Title: LIA1 (Deoxyhypusine hydroxylase), Saccharomyces cerevisiae [P47120]

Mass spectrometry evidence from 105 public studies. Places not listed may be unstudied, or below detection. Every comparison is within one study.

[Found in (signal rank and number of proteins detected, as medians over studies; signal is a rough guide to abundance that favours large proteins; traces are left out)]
cultured cells: rank 390 of 2800 (95 studies, middle half 250 to 570)
colonies: rank 420 of 2500 (1 study)
meiotic cells: rank 750 of 2600 (1 study)

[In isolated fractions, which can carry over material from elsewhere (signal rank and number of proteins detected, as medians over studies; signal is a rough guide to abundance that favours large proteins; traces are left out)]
cultured cells, soluble fraction: rank 180 of 2700 (3 studies, 140 to 400)
cultured cells, cytosol: rank 250 of 2600 (1 study)
cultured cells, chromatin: rank 480 of 4600 (1 study)
cultured cells, nucleus: rank 510 of 3400 (2 studies, 290 to 740)
cultured cells, 24,000 g pellet: rank 600 of 3400 (1 study)
cultured cells, 12,000 g pellet: rank 610 of 3600 (1 study)
cultured cells, insoluble fraction: rank 600 of 3000 (2 studies, 520 to 680)
cultured cells, 3,000 g pellet: rank 770 of 3900 (1 study)
cultured cells, 6,000 g pellet: rank 800 of 4000 (1 study)
cultured cells, 1,000 g pellet: rank 800 of 3900 (1 study)

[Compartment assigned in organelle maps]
cytosol: yeast cells

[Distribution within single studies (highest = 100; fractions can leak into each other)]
fractions of cultured cells: whole 100, crude membranes 14, ER membranes, Rtn1 immunoisolation 8, carbonate-washed membranes 6
fractions of cultured cells: cytosol 100, 3,000 g pellet 30, 12,000 g pellet 27, 1,000 g pellet 26, down to 78,000 g pellet 10

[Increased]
whi2 deletion vs wild type, in Saccharomyces cerevisiae P1 strain colonies grown 4 days on GMA medium: 1.6x (n=3)
psr1 psr2 double deletion vs wild type, in Saccharomyces cerevisiae P1 strain colonies grown 4 days on GMA medium: 1.9x (n=3)
42 °C for 60 min vs 25 °C, wild type, in Saccharomyces cerevisiae cells: 3.6x (n=3)
Hsf1 depletion with Msn2/Msn4 deletion vs wild type, at 37 °C for 60 min, in Saccharomyces cerevisiae cells: 4.9x (n=3)
42 °C for 30 min vs 25 °C, control strain, in Saccharomyces cerevisiae anchor-away strain cells: 3.7x (n=3)
42 °C for 30 min vs 25 °C, Hsf1-depleted Msn2/4-deleted cells, in Saccharomyces cerevisiae anchor-away strain cells: 4.5x (n=3)
Hsf1 depletion with Msn2/Msn4 deletion vs control strain, at 37 °C for 30 min, in Saccharomyces cerevisiae anchor-away strain cells: 1.7x (n=3)
2 h recovery vs YPE growth, wild type, in Saccharomyces cerevisiae cells: 2.2x (n=3)
desiccated and rehydrated soluble fraction vs total lysate, in clarified lysate of Saccharomyces cerevisiae BY4742 cells from log-phase culture: 1.6x (n=3)

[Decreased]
tunicamycin (4 h) vs untreated, in wild-type Saccharomyces cerevisiae cells grown in SCD medium: 1.7x (n=4)
46 °C for 30 min vs 25 °C, in soluble fraction of Saccharomyces cerevisiae cultures: 2.2x (n=3)
replicatively aged vs young cells, both under caloric restriction, in whole-cell extracts of Saccharomyces cerevisiae cells sorted by replicative age: 2.6x (n=3)
Hsf1 depletion with Msn2/Msn4 deletion vs wild type, at 42 °C for 60 min, in Saccharomyces cerevisiae cells: 1.5x (n=3)
0.45 mM H2O2 (15 min) vs untreated, monosome fraction, in sucrose gradient fractions of formaldehyde-crosslinked cytoplasmic extracts from Saccharomyces cerevisiae BY4741 cells: 2.2x (n=4)
10 mM 3-AT (15 min) vs untreated, monosome fraction, in sucrose gradient fractions of formaldehyde-crosslinked cytoplasmic extracts from Saccharomyces cerevisiae BY4741 cells: 2.1x (n=4)
shaking vs static culture, in Saccharomyces cerevisiae yeast cells grown in YPD medium: 2.8x (n=3)
41°C for 4 h vs 25°C, in wild-type, in Saccharomyces cerevisiae BY4741 cells grown in YPD: 1.8x (n=3)
heat stress (39 C) vs unstressed, supernatant fraction, in high-speed sedimentation fractions of cross-linked lysate of Saccharomyces cerevisiae cells expressing Myc-tagged Tpk3: 1.5x (n=3)
2 ug/ml tunicamycin (3 h) vs untreated, in whole-cell homogenate of Saccharomyces cerevisiae (strain SSY122) cells grown in SCD medium: 1.6x (n=3)
ethanol vs glucose as carbon source, wild type, in Saccharomyces cerevisiae cells: 4.8x (n=4)

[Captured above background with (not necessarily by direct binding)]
His-Hsp90-Bpa pull-down vs untagged strain pull-down, in cobalt-affinity pull-downs from UV-irradiated Saccharomyces cerevisiae W303 cells: quantified only in Hsp90-Bpa (n=3)

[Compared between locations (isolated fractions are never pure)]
Elo3-isolated ER membranes vs whole cell lysate, in Saccharomyces cerevisiae cells expressing Elo3 bait grown in SCD complete medium: 5.7x lower (n=3)
Rtn1-isolated ER membranes vs whole cell lysate, in Saccharomyces cerevisiae cells expressing Rtn1 bait grown in SCD complete medium: 4.7x lower (n=3)

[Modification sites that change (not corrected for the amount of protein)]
S126 phosphorylation (P47120): 8 days of starvation vs exponential growth, both untreated, in Saccharomyces cerevisiae cells grown in SD medium: quantified only in day 8 untreated (n=3)
S126 phosphorylation (P47120): heat shock vs exponential growth, both untreated, in Saccharomyces cerevisiae cells grown in SD medium: quantified only in heat shock untreated (n=3)
S126 phosphorylation (P47120): starvation vs exponential growth, in Saccharomyces cerevisiae BY4741 cells: 19x higher (n=2)
S169 phosphorylation (P47120): rapamycin for 1 h vs untreated, in npr1 deletion cells, in Saccharomyces cerevisiae cells grown in synthetic dextrose complete medium: 2.4x higher (n=3)
S169 phosphorylation (P47120): nitrogen starvation vs exponential growth, wild type, in Saccharomyces cerevisiae wild-type cells grown in synthetic dextrose complete medium: 1.8x higher (n=6)
S281 phosphorylation (P47120): starvation vs exponential growth, in Saccharomyces cerevisiae BY4741 cells: 4.1x lower (n=2)
S290 phosphorylation (P47120): nitrogen starvation vs exponential growth, wild type, in Saccharomyces cerevisiae wild-type cells grown in synthetic dextrose complete medium: 1.9x lower (n=6)